**TG 22:5_36:2**

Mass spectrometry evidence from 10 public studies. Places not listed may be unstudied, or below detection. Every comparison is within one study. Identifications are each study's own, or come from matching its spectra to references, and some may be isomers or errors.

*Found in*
* blood plasma (Homo sapiens)	2 studies
* liver (Mus musculus)	2 studies
* blood serum (Homo sapiens)	1 study
* MCF-7 cells (Homo sapiens)	1 study
* A549 cells (Homo sapiens)	1 study
* T3M4 cells (Homo sapiens)	1 study
* bone marrow-derived macrophages (Mus musculus)	1 study
* liver tumor (Mus musculus)	1 study

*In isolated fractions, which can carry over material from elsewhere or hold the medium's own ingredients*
* SH-SY5Y cells, endolysosomes (Homo sapiens)	1 study

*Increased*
* acetylated LDL preload vs untreated — bone marrow-derived macrophages from male C57BL/6J mice — 15x (n=4)
* TLR3 ligand (48 h) vs untreated — bone marrow-derived macrophages from male C57BL/6J mice — 19x (n=4)
* TLR4 ligand (48 h) vs untreated — bone marrow-derived macrophages from male C57BL/6J mice — 25x (n=4)
* TLR2 ligand (48 h) vs no ligand, both preloaded with acetylated LDL — bone marrow-derived macrophages from male C57BL/6J mice — 1.5x (n=4); this study has 3 more such comparisons
* TLR3 ligand (24 h) vs untreated — bone marrow-derived macrophages differentiated in culture from C57BL/6J mice — 6.9x (n=4)
* TLR4 ligand (24 h) vs untreated — bone marrow-derived macrophages differentiated in culture from C57BL/6J mice — 3.1x (n=4)
* TLR3 ligand (48 h) vs untreated — bone marrow-derived macrophages differentiated in culture from C57BL/6J mice — 22x (n=4)
* TLR4 ligand (48 h) vs untreated — bone marrow-derived macrophages differentiated in culture from C57BL/6J mice — 6.4x (n=4)
* TLR7 ligand (48 h) vs untreated — bone marrow-derived macrophages differentiated in culture from C57BL/6J mice — 1.8x (n=4)
* TLR4 ligand (48 h) vs untreated, TRIF knockout — bone marrow-derived macrophages from C57BL/6J mice — 2.2x (n=3)
* TLR3 ligand (48 h) vs untreated — bone marrow-derived macrophages from C57BL/6J mice — 32x (n=4)
* TLR4 ligand (48 h) vs untreated — bone marrow-derived macrophages from C57BL/6J mice — 7.3x (n=4)
* TLR7 ligand (48 h) vs untreated — bone marrow-derived macrophages from C57BL/6J mice — 4x (n=4)
* TLR9 ligand (48 h) vs untreated — bone marrow-derived macrophages from C57BL/6J mice — 2.2x (n=4)
* interferon-gamma vs untreated — bone marrow-derived macrophages from C57BL/6J mice, wild-type — 2.5x (n=4)
* TLR3 ligand vs untreated — bone marrow-derived macrophages from C57BL/6J mice, wild-type — 12x (n=4)
* TLR4 ligand vs untreated — bone marrow-derived macrophages from C57BL/6J mice, wild-type — 2.5x (n=4)
* TLR4 ligand plus interferon-gamma vs untreated — bone marrow-derived macrophages from C57BL/6J mice, wild-type — 8.5x (n=4); this study has 3 more such comparisons
* high fat diet vs control diet, both PBS injected — liver of adult male C57BL/6N mice — 9.8x (n=4)
* chronic 10% CCl4 vs olive oil control — liver of adult male mice — 1.8x (n=6)
* giredestrant (7 days) vs DMSO — human MCF-7 breast cancer cells — 2.7x (n=4)
* giredestrant (1 nM, 7 days) vs DMSO — human MCF-7 breast cancer cells — 2.2x (n=4)
* palbociclib (200 nM, 7 days) vs DMSO — human MCF-7 breast cancer cells — 1.7x (n=4)
* giredestrant plus palbociclib (7 days) vs DMSO — human MCF-7 breast cancer cells — 6.6x (n=4)
* giredestrant (1 nM, 7 days) vs DMSO — human T-47D breast cancer cells — 1.6x (n=4)
* palbociclib (200 nM, 7 days) vs DMSO — human T-47D breast cancer cells — 1.7x (n=4)
* giredestrant plus palbociclib (7 days) vs DMSO — human T-47D breast cancer cells — 1.6x (n=4)

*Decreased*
* TLR2 ligand (48 h) vs untreated — bone marrow-derived macrophages from male C57BL/6J mice — 1.8x (n=4)
* TLR9 ligand (48 h) vs untreated — bone marrow-derived macrophages from male C57BL/6J mice — 1.7x (n=4)